Pdp3-interacting factor 1 (ptf1), Schizosaccharomyces pombe [Q9P6N2]

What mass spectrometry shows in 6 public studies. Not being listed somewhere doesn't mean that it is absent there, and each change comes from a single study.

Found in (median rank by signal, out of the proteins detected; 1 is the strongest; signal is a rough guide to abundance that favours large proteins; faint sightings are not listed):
cultured cells  no. 610 of 1800 (4 studies, 450 to 1100)

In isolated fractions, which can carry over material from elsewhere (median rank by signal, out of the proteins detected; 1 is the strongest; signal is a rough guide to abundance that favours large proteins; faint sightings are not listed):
cultured cells, culture medium  no. 410 of 2800 (1 study)

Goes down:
thiamine (6 h, slp1 repression) vs 0 h [fission yeast p41-nmt1:slp1 cells grown in EMM]: 1.5-fold (n=4)

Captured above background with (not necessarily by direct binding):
Hap2-GFP pull-down vs untagged control [anti-GFP pull-downs from fission yeast cells]: quantified only in Hap2-GFP bait (n=3)